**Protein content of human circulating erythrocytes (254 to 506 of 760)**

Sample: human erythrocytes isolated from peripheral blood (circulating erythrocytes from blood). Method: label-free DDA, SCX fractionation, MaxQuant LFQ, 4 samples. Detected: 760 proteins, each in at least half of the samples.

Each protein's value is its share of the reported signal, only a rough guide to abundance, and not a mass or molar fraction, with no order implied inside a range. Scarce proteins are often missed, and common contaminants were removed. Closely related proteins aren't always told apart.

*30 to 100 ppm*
- ACAT2 – Acetyl-CoA acetyltransferase, cytosolic [Q9BWD1]
- CAP1 – Adenylyl cyclase-associated protein 1 [Q01518]
- COPS2 – COP9 signalosome complex subunit 2 [P61201]
- COPS3 – COP9 signalosome complex subunit 3 [Q9UNS2]
- CPPED1 – Serine/threonine-protein phosphatase CPPED1 [Q9BRF8]
- FBXO7 – F-box only protein 7 [Q9Y3I1]
- FDPS – Farnesyl pyrophosphate synthase [P14324]
- GAPVD1 – GTPase-activating protein and VPS9 domain-containing protein 1 [Q14C86]
- GPI – Glucose-6-phosphate isomerase [P06744]
- HBZ – Hemoglobin subunit zeta [P02008]
- PSMC1 – 26S proteasome regulatory subunit 4 [P62191]
- PSMD6 – 26S proteasome non-ATPase regulatory subunit 6 [Q15008]
- PTRHD1 – Putative peptidyl-tRNA hydrolase PTRHD1 [Q6GMV3]
- RAB6A – Ras-related protein Rab-6A [P20340]
- RAP1A – Ras-related protein Rap-1A [P62834]
- RUVBL1 – RuvB-like 1 [Q9Y265]
- SEC14L4 – SEC14-like protein 4 [Q9UDX3]
- SLC14A1 – Urea transporter 1 [Q13336]
- UBE2L3/UBE2L5 – Ubiquitin-conjugating enzyme E2 L3 [P68036]
- UROD – Uroporphyrinogen decarboxylase [P06132]
- XPO1 – Exportin-1 [O14980]

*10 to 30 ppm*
- ABCB6 – ATP-binding cassette sub-family B member 6 [Q9NP58]
- ACTA1/ACTC1/ACTG2/… – Actin, alpha skeletal muscle [P68133]
- ACYP1 – Acylphosphatase-1 [P07311]
- ADH5 – Alcohol dehydrogenase class-3 [P11766]
- ADISSP – Adipose-secreted signaling protein [Q9GZN8]
- ADK – Adenosine kinase [P55263]
- AP2A1 – AP-2 complex subunit alpha-1 [O95782]
- ARHGAP1 – Rho GTPase-activating protein 1 [Q07960]
- ASAP1 – Arf-GAP with SH3 domain, ANK repeat and PH domain-containing protein 1 [Q9ULH1]
- ASL – Argininosuccinate lyase [P04424]
- ATG3 – Ubiquitin-like-conjugating enzyme ATG3 [Q9NT62]
- ATP2B4 – Plasma membrane calcium-transporting ATPase 4 [P23634]
- ATP6V1B2 – V-type proton ATPase subunit B, brain isoform [P21281]
- ATP6V1E1 – V-type proton ATPase subunit E 1 [P36543]
- BLMH – Bleomycin hydrolase [Q13867]
- BSG – Basigin [P35613]
- CAPZA1 – F-actin-capping protein subunit alpha-1 [P52907]
- CAPZA2 – F-actin-capping protein subunit alpha-2 [P47755]
- CARM1 – Histone-arginine methyltransferase CARM1 [Q86X55]
- CDC37 – Hsp90 co-chaperone Cdc37 [Q16543]
- CDC42 – Cell division control protein 42 homolog [P60953]
- CHMP2A – Charged multivesicular body protein 2a [O43633]
- CHMP4A – Charged multivesicular body protein 4a [Q9BY43]
- CMBL – Carboxymethylenebutenolidase homolog [Q96DG6]
- CNRIP1 – CB1 cannabinoid receptor-interacting protein 1 [Q96F85]
- COPS5 – COP9 signalosome complex subunit 5 [Q92905]
- COPS6 – COP9 signalosome complex subunit 6 [Q7L5N1]
- COPS7A – COP9 signalosome complex subunit 7a [Q9UBW8]
- CRKL – Crk-like protein [P46109]
- CRLF3 – Cytokine receptor-like factor 3 [Q8IUI8]
- CSE1L – Exportin-2 [P55060]
- CUL1 – Cullin-1 [Q13616]
- CUL2 – Cullin-2 [Q13617]
- CUL3 – Cullin-3 [Q13618]
- CUL4A – Cullin-4A [Q13619]
- CYB5A – Cytochrome b5 [P00167]
- CYB5R3 – NADH-cytochrome b5 reductase 3 [P00387]
- DARS1 – Aspartate--tRNA ligase, cytoplasmic [P14868]
- DBNL – Drebrin-like protein [Q9UJU6]
- DCTN1 – Dynactin subunit 1 [Q14203]
- DCTN2 – Dynactin subunit 2 [Q13561]
- DERA – Deoxyribose-phosphate aldolase [Q9Y315]
- DIAPH1 – Protein diaphanous homolog 1 [O60610]
- DNAJB1 – DnaJ homolog subfamily B member 1 [P25685]
- DNM2 – Dynamin-2 [P50570]
- DNPH1 – 5-hydroxymethyl-dUMP N-hydrolase [O43598]
- DTYMK – Thymidylate kinase [P23919]
- EIF2S1 – Eukaryotic translation initiation factor 2 subunit 1 [P05198]
- EIF3J – Eukaryotic translation initiation factor 3 subunit J [O75822]
- EIF4A2 – Eukaryotic initiation factor 4A-II [Q14240]
- EIF5 – Eukaryotic translation initiation factor 5 [P55010]
- EIF6 – Eukaryotic translation initiation factor 6 [P56537]
- ELOC – Elongin-C [Q15369]
- EZR – Ezrin [P15311]
- FABP5 – Fatty acid-binding protein 5 [Q01469]
- FAH – Fumarylacetoacetase [P16930]
- FAM114A2 – Protein FAM114A2 [Q9NRY5]
- FERMT3 – Fermitin family homolog 3 [Q86UX7]
- FKBP4 – Peptidyl-prolyl cis-trans isomerase FKBP4 [Q02790]
- FN3KRP – Ketosamine-3-kinase [Q9HA64]
- GABARAPL2 – Gamma-aminobutyric acid receptor-associated protein-like 2 [P60520]
- GDI1 – Rab GDP dissociation inhibitor alpha [P31150]
- GET3 – ATPase GET3 [O43681]
- GLIPR2 – Golgi-associated plant pathogenesis-related protein 1 [Q9H4G4]
- GLRX – Glutaredoxin-1 [P35754]
- GNB2 – Guanine nucleotide-binding protein G(I)/G(S)/G(T) subunit beta-2 [P62879]
- GNG5 – Guanine nucleotide-binding protein G(I)/G(S)/G(O) subunit gamma-5 [P63218]
- GNPDA1 – Glucosamine-6-phosphate deaminase 1 [P46926]
- GPS1 – COP9 signalosome complex subunit 1 [Q13098]
- GPX4 – Phospholipid hydroperoxide glutathione peroxidase GPX4 [P36969]
- GRHPR – Glyoxylate reductase/hydroxypyruvate reductase [Q9UBQ7]
- GSTT1 – Glutathione S-transferase theta-1 [P30711]
- HSPB1 – Heat shock protein beta-1 [P04792]
- HUWE1 – E3 ubiquitin-protein ligase HUWE1 [Q7Z6Z7]
- IDE – Insulin-degrading enzyme [P14735]
- IPO5 – Importin-5 [O00410]
- IPO7 – Importin-7 [O95373]
- IPO9 – Importin-9 [Q96P70]
- LANCL1 – Glutathione S-transferase LANCL1 [O43813]
- LCP1 – Plastin-2 [P13796]
- LZIC – Protein LZIC [Q8WZA0]
- MAP2K2 – Dual specificity mitogen-activated protein kinase kinase 2 [P36507]
- MAP3K5 – Mitogen-activated protein kinase kinase kinase 5 [Q99683]
- MAPK1 – Mitogen-activated protein kinase 1 [P28482]
- MAPRE1 – Microtubule-associated protein RP/EB family member 1 [Q15691]
- MYL4 – Myosin light chain 4 [P12829]
- NANS – N-acetylneuraminate-9-phosphate synthase [Q9NR45]
- NAP1L1 – Nucleosome assembly protein 1-like 1 [P55209]
- NIT1 – Deaminated glutathione amidase [Q86X76]
- NME2 – Nucleoside diphosphate kinase B [P22392]
- NUDT5 – ADP-sugar pyrophosphatase [Q9UKK9]
- OTUB1 – Ubiquitin thioesterase OTUB1 [Q96FW1]
- PAFAH1B2 – Platelet-activating factor acetylhydrolase IB subunit alpha2 [P68402]
- PCBP1 – Poly(rC)-binding protein 1 [Q15365]
- PEPD – Xaa-Pro dipeptidase [P12955]
- PFAS – Phosphoribosylformylglycinamidine synthase [O15067]
- PFDN1 – Prefoldin subunit 1 [O60925]
- PFKM – ATP-dependent 6-phosphofructokinase, muscle type [P08237]
- PGLS – 6-phosphogluconolactonase [O95336]
- PHPT1 – 14 kDa phosphohistidine phosphatase [Q9NRX4]
- PITPNA – Phosphatidylinositol transfer protein alpha isoform [Q00169]
- PLIN3 – Perilipin-3 [O60664]
- PPM1A – Protein phosphatase 1A [P35813]
- PPME1 – Protein phosphatase methylesterase 1 [Q9Y570]
- PPP1R7 – Protein phosphatase 1 regulatory subunit 7 [Q15435]
- PPP2CA – Serine/threonine-protein phosphatase 2A catalytic subunit alpha isoform [P67775]
- PPP2R1B – Serine/threonine-protein phosphatase 2A 65 kDa regulatory subunit A beta isoform [P30154]
- PRDX5 – Peroxiredoxin-5, mitochondrial [P30044]
- PREP – Prolyl endopeptidase [P48147]
- PRMT5 – Protein arginine N-methyltransferase 5 [O14744]
- PRPSAP2 – Phosphoribosyl pyrophosphate synthase-associated protein 2 [O60256]
- PSMB4 – Proteasome subunit beta type-4 [P28070]
- PSMD10 – 26S proteasome non-ATPase regulatory subunit 10 [O75832]
- PSMD12 – 26S proteasome non-ATPase regulatory subunit 12 [O00232]
- PSMD13 – 26S proteasome non-ATPase regulatory subunit 13 [Q9UNM6]
- PSMD3 – 26S proteasome non-ATPase regulatory subunit 3 [O43242]
- PSMD4 – 26S proteasome non-ATPase regulatory subunit 4 [P55036]
- PTGES3 – Prostaglandin E synthase 3 [Q15185]
- QDPR – Dihydropteridine reductase [P09417]
- RAB10 – Ras-related protein Rab-10 [P61026]
- RAB11B/RAB11A – Ras-related protein Rab-11B [Q15907]
- RAB5C – Ras-related protein Rab-5C [P51148]
- RAB8A – Ras-related protein Rab-8A [P61006]
- RAC1/RAC3/RAC2 – Ras-related C3 botulinum toxin substrate 1 [P63000]
- RAD23B – UV excision repair protein RAD23 homolog B [P54727]
- RANGAP1 – Ran GTPase-activating protein 1 [P46060]
- RAP2B – Ras-related protein Rap-2b [P61225]
- RDX – Radixin [P35241]
- RFESD – Rieske domain-containing protein [Q8TAC1]
- RHOA/RHOC – Transforming protein RhoA [P61586]
- SCFD1 – Sec1 family domain-containing protein 1 [Q8WVM8]
- SERPINB1 – Leukocyte elastase inhibitor [P30740]
- SLC29A1 – Equilibrative nucleoside transporter 1 [Q99808]
- SORD – Sorbitol dehydrogenase [Q00796]
- TANGO2 – Transport and Golgi organization protein 2 homolog [Q6ICL3]
- TBCEL – Tubulin-specific chaperone cofactor E-like protein [Q5QJ74]
- THOP1 – Thimet oligopeptidase [P52888]
- TLN1 – Talin-1 [Q9Y490]
- TPM1 – Tropomyosin alpha-1 chain [P09493]
- TSN – Translin [Q15631]
- TUBB4B – Tubulin beta-4B chain [P68371]
- TXNDC17 – Thioredoxin domain-containing protein 17 [Q9BRA2]
- TXNRD1 – Thioredoxin reductase 1, cytoplasmic [Q16881]
- UBA3 – NEDD8-activating enzyme E1 catalytic subunit [Q8TBC4]
- UBE2D3 – Ubiquitin-conjugating enzyme E2 D3 [P61077]
- UBE2M – NEDD8-conjugating enzyme Ubc12 [P61081]
- UBR4 – E3 ubiquitin-protein ligase UBR4 [Q5T4S7]
- UGP2 – UTP--glucose-1-phosphate uridylyltransferase [Q16851]
- WARS1 – Tryptophan--tRNA ligase, cytoplasmic [P23381]
- WIPI2 – WD repeat domain phosphoinositide-interacting protein 2 [Q9Y4P8]
- WNK1 – Serine/threonine-protein kinase WNK1 [Q9H4A3]
- YARS1 – Tyrosine--tRNA ligase, cytoplasmic [P54577]
- YWHAH – 14-3-3 protein eta [Q04917]
- _partial

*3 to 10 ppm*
- ABCE1 – ATP-binding cassette sub-family E member 1 [P61221]
- ACO1 – Cytoplasmic aconitate hydratase [P21399]
- ACOT7 – Cytosolic acyl coenzyme A thioester hydrolase [O00154]
- ACTR1A – Alpha-centractin [P61163]
- ADPRS – ADP-ribosylhydrolase ARH3 [Q9NX46]
- AKR1A1 – Aldo-keto reductase family 1 member A1 [P14550]
- AMPD3 – AMP deaminase 3 [Q01432]
- ANKFY1 – Rabankyrin-5 [Q9P2R3]
- AP1B1 – AP-1 complex subunit beta-1 [Q10567]
- AQP1 – Aquaporin-1 [P29972]
- ATP6V1H – V-type proton ATPase subunit H [Q9UI12]
- BCAM – Basal cell adhesion molecule [P50895]
- BID – BH3-interacting domain death agonist [P55957]
- CDK2 – Cyclin-dependent kinase 2 [P24941]
- CLTA – Clathrin light chain A [P09496]
- CNP – 2',3'-cyclic-nucleotide 3'-phosphodiesterase [P09543]
- COPS7B – COP9 signalosome complex subunit 7b [Q9H9Q2]
- CUL5 – Cullin-5 [Q93034]
- CZIB – CXXC motif containing zinc binding protein [Q9NWV4]
- DCXR – L-xylulose reductase [Q7Z4W1]
- DHRS11 – Dehydrogenase/reductase SDR family member 11 [Q6UWP2]
- DNAJA4 – DnaJ homolog subfamily A member 4 [Q8WW22]
- DNAJC9 – DnaJ homolog subfamily C member 9 [Q8WXX5]
- EHD1 – EH domain-containing protein 1 [Q9H4M9]
- EIF1AY – Eukaryotic translation initiation factor 1A, Y-chromosomal [O14602]
- EIF2S3/EIF2S3B – Eukaryotic translation initiation factor 2 subunit 3 [P41091]
- EIF4B – Eukaryotic translation initiation factor 4B [P23588]
- ENO2 – Gamma-enolase [P09104]
- FAF1 – FAS-associated factor 1 [Q9UNN5]
- FASN – Fatty acid synthase [P49327]
- GMFG – Glia maturation factor gamma [O60234]
- GMPPA – Mannose-1-phosphate guanylyltransferase regulatory subunit alpha [Q96IJ6]
- GUK1 – Guanylate kinase [Q16774]
- HDGF – Hepatoma-derived growth factor [P51858]
- HECTD4 – Probable E3 ubiquitin-protein ligase HECTD4 [Q9Y4D8]
- HGS – Hepatocyte growth factor-regulated tyrosine kinase substrate [O14964]
- HNRNPA1/HNRNPA1L2/HNRNPA1L3 – Heterogeneous nuclear ribonucleoprotein A1 [P09651]
- HNRNPK – Heterogeneous nuclear ribonucleoprotein K [P61978]
- IDH1 – Isocitrate dehydrogenase [NADP] cytoplasmic [O75874]
- IST1 – IST1 homolog [P53990]
- KPNA3 – Importin subunit alpha-4 [O00505]
- KPNA6/KPNA5 – Importin subunit alpha-7 [O60684]
- LPIN2 – Phosphatidate phosphatase LPIN2 [Q92539]
- MAT2A – S-adenosylmethionine synthase isoform type-2 [P31153]
- Mgu – Uroporphyrinogen-III synthase [P10746]
- MYL12A/MYL12B/MYL9 – Myosin regulatory light chain 12A [P19105]
- NAE1 – NEDD8-activating enzyme E1 regulatory subunit [Q13564]
- NEDD8 – Ubiquitin-like protein NEDD8 [Q15843]
- NT5C3A – Cytosolic 5'-nucleotidase 3A [Q9H0P0]
- NUDCD2 – NudC domain-containing protein 2 [Q8WVJ2]
- PAK2 – Serine/threonine-protein kinase PAK 2 [Q13177]
- PCBD2 – Pterin-4-alpha-carbinolamine dehydratase 2 [Q9H0N5]
- PDXP – Chronophin [Q96GD0]
- PFN1 – Profilin-1 [P07737]
- PGP – Glycerol-3-phosphate phosphatase [A6NDG6]
- PPCS – Phosphopantothenate--cysteine ligase [Q9HAB8]
- PPP5C – Serine/threonine-protein phosphatase 5 [P53041]
- PPP6R1 – Serine/threonine-protein phosphatase 6 regulatory subunit 1 [Q9UPN7]
- PPP6R3 – Serine/threonine-protein phosphatase 6 regulatory subunit 3 [Q5H9R7]
- PSMD14 – 26S proteasome non-ATPase regulatory subunit 14 [O00487]
- PSMD7 – 26S proteasome non-ATPase regulatory subunit 7 [P51665]
- PSMG1 – Proteasome assembly chaperone 1 [O95456]
- PTPN11 – Tyrosine-protein phosphatase non-receptor type 11 [Q06124]
- RAB1B – Ras-related protein Rab-1B [Q9H0U4]
- RAB5B – Ras-related protein Rab-5B [P61020]
- RAB7A – Ras-related protein Rab-7a [P51149]
- RILP – Rab-interacting lysosomal protein [Q96NA2]
- RPLP2 – Large ribosomal subunit protein P2 [P05387]
- SEC14L2 – SEC14-like protein 2 [O76054]
- SNX2 – Sorting nexin-2 [O60749]
- SRXN1 – Sulfiredoxin-1 [Q9BYN0]
- SUGT1 – Protein SGT1 homolog [Q9Y2Z0]
- TSC22D4 – TSC22 domain family protein 4 [Q9Y3Q8]
- TSNAX – Translin-associated protein X [Q99598]
- TTLL12 – Tubulin--tyrosine ligase-like protein 12 [Q14166]
- VTA1 – Vacuolar protein sorting-associated protein VTA1 homolog [Q9NP79]
- WDR77 – Methylosome protein WDR77 [Q9BQA1]
- XPNPEP1 – Xaa-Pro aminopeptidase 1 [Q9NQW7]